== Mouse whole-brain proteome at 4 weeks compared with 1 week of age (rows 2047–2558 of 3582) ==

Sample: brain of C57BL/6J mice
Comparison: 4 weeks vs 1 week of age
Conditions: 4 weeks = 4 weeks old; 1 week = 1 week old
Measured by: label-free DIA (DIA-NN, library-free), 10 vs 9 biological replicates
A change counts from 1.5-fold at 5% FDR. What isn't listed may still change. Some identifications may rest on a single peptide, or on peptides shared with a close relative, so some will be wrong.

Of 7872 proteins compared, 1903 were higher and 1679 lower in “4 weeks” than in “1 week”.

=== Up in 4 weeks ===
gene	fold
Tollip	2.2x
Timm22	2.2x
Syt7	2.1x
Erc2	2.1x
Slc25a27	2.1x
Atp6v1f	2.1x
Asrgl1	2.1x
Ndufaf4	2.1x
Pcmt1	2.1x
Glrx	2.1x
Timm10	2.1x
Tmem160	2.1x
Gstt3	2.1x
Ptgs1	2.1x
Stim1	2.1x
Pld1	2.1x
Etfdh	2.1x
Tpp1	2.1x
Gclc	2.1x
Slc25a15	2.1x
Endog	2.1x
Sntb1	2.1x
Mccc1	2.1x
Ncdn	2.1x
Fdx2	2.1x
Fam151b	2.1x
Vsnl1	2.1x
Cadm2	2.1x
Prkcb	2.1x
Cacng7	2.1x
Wdr7	2.1x
Rab15	2.1x
Gng10	2.1x
Ccdc127	2.1x
Mlf2	2.1x
Xk	2.1x
Dmtn	2.1x
Clec2l	2.1x
Chat	2.1x
Slc17a6	2.1x
Ccdc51	2.1x
Dgki	2.1x
Mapk10	2.1x
Afg3l2	2.1x
Dpp7	2.1x
Htt	2.1x
Foxred1	2.1x
Ppp2r5a	2.1x
Aldh7a1	2.1x
Itih3	2.1x
Hadhb	2.1x
Mvp	2.1x
Plcl1	2.1x
Purb	2.1x
Armcx4	2.1x
Etfrf1	2.1x
C1ql3	2.1x
Tomm70	2.1x
Abcb1a	2.1x
Opa1	2.1x
Sptan1	2.1x
Dmxl2	2.1x
Pkp4	2.1x
Glis2	2.1x
Th	2.1x
Csad	2.1x
Col6a3	2.1x
Dnm3	2.1x
Letm1	2.1x
Gfod1	2.1x
Mtatp6	2.1x
Arhgap32	2.1x
Hbb-bs	2.1x
Zxdb	2.1x
Pacsin3	2.1x
Nt5m	2.1x
Ppa2	2.1x
Stx4	2.1x
Cd9	2.1x
Wipf2	2.1x
Oplah	2.1x
Rab24	2.1x
Sdhaf2	2.1x
Ptk2b	2.1x
Cltc	2.1x
Tufm	2.1x
Nat14	2.1x
Plpp3	2.1x
Sord	2.1x
Frmd8	2.1x
Pde4b	2.1x
Pc	2.1x
Agpat5	2x
H2-K1	2x
Sardh	2x
Enpp2	2x
Ak1	2x
Cmpk2	2x
Blvra	2x
Slc14a1	2x
Acsf2	2x
Cacng8	2x
Ptpmt1	2x
Cd47	2x
Slc7a14	2x
Npy	2x
Septin6	2x
Fxyd7	2x
Calca	2x
Fcsk	2x
Lpgat1	2x
Tprn	2x
Timm9	2x
Suox	2x
Cystm1	2x
Thnsl1	2x
Sdha	2x
Bcs1l	2x
Cpne6	2x
Prdx3	2x
Mmab	2x
Pdcd6ip	2x
Galt	2x
Zfyve1	2x
Ipcef1	2x
Gcsh	2x
Mtarc2	2x
Pfkl	2x
Dcxr	2x
Surf1	2x
Cpt1c	2x
Phyhipl	2x
Crat	2x
Plch2	2x
Iqsec3	2x
Braf	2x
Cttnbp2	2x
Clta	2x
Lactb2	2x
Thbd	2x
Cx3cl1	2x
Slc25a33	2x
Adgra1	2x
Arhgef2	2x
Lipt2	2x
Zfp777	2x
D430041D05Rik	2x
Ttk	2x
Miga2	2x
Dock10	2x
Slc6a3	2x
Sgip1	2x
Agfg2	2x
Map2k7	2x
Nrip3	2x
Nfic	2x
Chchd6	2x
Acsf3	2x
Dlc1	2x
Pcbd2	2x
Irgm1	2x
Pde4c	2x
Ntm	2x
Etfa	2x
Fbn2	2x
Naaa	2x
Exog	2x
Ap2m1	2x
Iba57	2x
Stum	2x
Sdhb	2x
Rabl6	2x
Anxa7	2x
Clock	2x
Ttc38	2x
Enpep	2x
Atp1a4	2x
Cacna1c	2x
Echdc1	2x
Coq7	2x
Sgsm1	2x
Pak1	2x
Akap5	2x
Syt17	2x
Elfn1	2x
Plcb4	2x
Llgl1	2x
Adissp	2x
Psd3	2x
Pank4	2x
Cnr1	2x
Jph1	2x
Napa	2x
Myof	2x
Mmut	2x
Prdm11	2x
Lap3	2x
Sdcbp	2x
Lyrm4	2x
Pdp1	2x
Comtd1	2x
Mtmr1	1.9x
Sco1	1.9x
Ass1	1.9x
Coro1a	1.9x
Nceh1	1.9x
Acad8	1.9x
Mpc1	1.9x
Tusc2	1.9x
Slc25a51	1.9x
Slc44a2	1.9x
Septin11	1.9x
Vwa8	1.9x
Tdrp	1.9x
Fam162a	1.9x
Sncg	1.9x
Nadk2	1.9x
Pcmtd1	1.9x
Hnmt	1.9x
Tmem11	1.9x
Eps15	1.9x
Gabrb1	1.9x
Abhd12	1.9x
Slc25a18	1.9x
Nckap1l	1.9x
Itgb8	1.9x
Ivd	1.9x
Kng2	1.9x
Homer2	1.9x
Asphd2	1.9x
Lrrc75a	1.9x
Tmem177	1.9x
Syne1	1.9x
Dtnb	1.9x
Mfn2	1.9x
Chchd4	1.9x
Cth	1.9x
Prorp	1.9x
Acap2	1.9x
Brd9	1.9x
Lancl1	1.9x
Dennd4b	1.9x
Timm29	1.9x
Cldn3	1.9x
Adk	1.9x
Ndufaf5	1.9x
Dgcr6	1.9x
Mterf2	1.9x
Ak3	1.9x
Etfb	1.9x
Hadha	1.9x
Tmed5	1.9x
Zdhhc5	1.9x
Tmem94	1.9x
Gucy1a2	1.9x
Slc2a13	1.9x

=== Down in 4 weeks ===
gene_name	fold
Hdac1	1.7x
Slc35b1	1.7x
Rpl22	1.7x
Rps11	1.7x
Sec61a1	1.7x
Ube2g1	1.7x
Lrrc4b	1.7x
Tbcb	1.7x
Ppp1r10	1.7x
Spmap2l	1.7x
Gpr17	1.7x
Rps6	1.7x
Actl6b	1.7x
Eif3e	1.7x
Tia1	1.7x
Acp2	1.7x
Exosc10	1.7x
Eif3i	1.7x
Dnajc9	1.7x
Mycbp2	1.7x
Cct7	1.7x
U2af1	1.7x
Ergic3	1.7x
Pcyt1b	1.7x
Trpc4	1.7x
Bcl7a	1.7x
Eloa	1.7x
Brd2	1.7x
Rps7	1.7x
Srrm1	1.7x
Osbpl5	1.7x
Nelfb	1.7x
Rbbp6	1.7x
Frmpd1	1.7x
Npm1	1.7x
Rfx3	1.7x
Rpl32	1.7x
Naca	1.7x
Rps16	1.7x
Larp4	1.7x
Scn3b	1.7x
Copa	1.7x
Abhd13	1.7x
Pabpn1	1.7x
Acaca	1.7x
Prc1	1.7x
Nt5c3b	1.7x
Lrrc38	1.7x
Fxyd6	1.7x
Syvn1	1.7x
Rbm26	1.7x
Impdh2	1.7x
Hmgb1	1.7x
Rpl11	1.7x
Dync2li1	1.7x
Nudt16l1	1.7x
Polr2l	1.7x
Meis2	1.7x
Hbs1l	1.7x
Arf4	1.7x
Elovl4	1.7x
RtcA	1.7x
Rchy1	1.7x
Rpa2	1.7x
Tmem232	1.7x
Cdk11b	1.7x
Ints4	1.7x
Dnph1	1.7x
Msmo1	1.7x
Sp3	1.7x
Apc2	1.7x
Tcp1	1.7x
Pgpep1	1.7x
Rps13	1.7x
Mrc1	1.7x
Vbp1	1.7x
Cct2	1.7x
Tm9sf4	1.7x
Eif4a3	1.7x
Mta2	1.7x
Cstf3	1.7x
Rrbp1	1.7x
Arcn1	1.7x
Rpgr	1.7x
Cpsf6	1.7x
Ube4b	1.7x
Maz	1.7x
Zfp512b	1.7x
Eif3c	1.7x
Capn8	1.7x
Trir	1.7x
Dock11	1.7x
Fbxl18	1.7x
Tm2d1	1.7x
Itga5	1.7x
Dhx15	1.7x
Ctnnbl1	1.7x
Inip	1.7x
Nelfe	1.7x
Hnrnpm	1.7x
Srm	1.7x
Plrg1	1.7x
Pdap1	1.7x
Zc3h11a	1.7x
Celf4	1.7x
Hnrnpa0	1.7x
Slc30a5	1.7x
Pgls	1.7x
Cct6a	1.7x
Cdc16	1.7x
Adgrg1	1.7x
Hip1	1.7x
Ilf2	1.7x
Clic1	1.7x
Agtpbp1	1.7x
Nmt2	1.7x
Slc6a15	1.7x
Rpl24	1.7x
Aldh16a1	1.7x
Ei24	1.7x
Bop1	1.7x
Tmem9	1.7x
Ep300	1.7x
Dolpp1	1.7x
Htatsf1	1.7x
Ankfy1	1.7x
Gtf3c3	1.7x
Stam2	1.7x
Cnbp	1.7x
Gopc	1.7x
Telo2	1.7x
Cct4	1.7x
Txndc15	1.7x
Lmo3	1.7x
Luc7l2	1.7x
Cfdp1	1.7x
Tmem145	1.7x
Psmg2	1.7x
Las1l	1.7x
Rbm8a	1.7x
Rnf187	1.7x
Eif5b	1.7x
Srsf5	1.7x
Btaf1	1.7x
C4b	1.7x
Ptpro	1.7x
Sptlc2	1.7x
Ssh2	1.7x
Slc35b2	1.7x
Paqr9	1.7x
Sap18	1.7x
Fubp3	1.7x
Dapk1	1.7x
Mrgbp	1.7x
Cpne8	1.7x
AU041133	1.7x
Zfx	1.7x
Actl6a	1.7x
Fbl	1.7x
Ruvbl2	1.7x
Plxnc1	1.7x
Vasp	1.7x
Ccdc124	1.7x
Fbxo45	1.7x
Supt7l	1.7x
Ythdf3	1.7x
Pot1	1.7x
Txndc5	1.7x
Pigt	1.7x
Farp1	1.7x
Spin1	1.7x
Plxna1	1.7x
Cct5	1.7x
Ppwd1	1.7x
Tf	1.7x
Rpap3	1.7x
Lnx1	1.7x
Sarnp	1.7x
Ppfia2	1.7x
Dcaf7	1.7x
Cnn3	1.7x
Ncoa2	1.7x
Gabpa	1.7x
BC034090	1.7x
IntS13	1.7x
Rpl32-ps	1.7x
Snrpd3	1.7x
Pus7	1.7x
Grb14	1.7x
Rsl1d1	1.7x
Cnot9	1.7x
Ercc1	1.7x
Agt	1.7x
Gucy1a1	1.7x
Tnpo2	1.7x
Drap1	1.7x
Ggt5	1.7x
Hnrnpr	1.7x
Adrm1	1.7x
L1cam	1.7x
Eif4g1	1.7x
Ctif	1.7x
Nup153	1.7x
Cdc40	1.7x
Vat1	1.7x
Med22	1.7x
Pwp1	1.7x
Eif3m	1.7x
Tmx1	1.7x
Gxylt1	1.7x
Wdr77	1.7x
Ntmt1	1.7x
Tpst1	1.7x
Myo15a	1.7x
Max	1.7x
Meis1	1.7x
Aar2	1.7x
Map4k4	1.7x
Rpl14	1.7x
Scg3	1.7x
Pfdn1	1.7x
Rnps1	1.7x
Anapc2	1.7x
Foxj3	1.7x
Gorasp1	1.7x
Rpn2	1.7x
Copb2	1.7x
Ints1	1.7x
Cope	1.7x
Vtn	1.7x
Marcks	1.7x
Abl1	1.7x
Dync2i2	1.7x
Pabpc4	1.7x
Gemin4	1.7x
Akt3	1.7x
Cul9	1.7x
Nfia	1.7x
Rpl7a	1.7x
Irf2bp2	1.7x
Gcn1	1.7x
Ubr5	1.7x
Tcf20	1.7x
Rps27	1.6x
Ctr9	1.6x
Eif4ebp2	1.6x
Sh3d19	1.6x
Anapc4	1.6x
Fgf13	1.6x
Arl2bp	1.6x
Znf638	1.6x
Pfdn2	1.6x
Clptm1l	1.6x
Phox2b	1.6x
Arrdc1	1.6x
Luc7l	1.6x